# PF3D7_0220100 (DnaJ protein, putative) in Plasmodium falciparum

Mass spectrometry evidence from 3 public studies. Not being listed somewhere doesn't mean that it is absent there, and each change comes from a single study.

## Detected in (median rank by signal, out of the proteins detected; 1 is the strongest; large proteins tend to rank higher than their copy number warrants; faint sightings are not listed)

asexual blood stage (Plasmodium falciparum with Homo sapiens); no. 1900 of 5900 (1 study)
cultured cells; no. 1900 of 3800 (2 studies, 1800 to 1900)
gametocytes; no. 2300 of 4300 (1 study)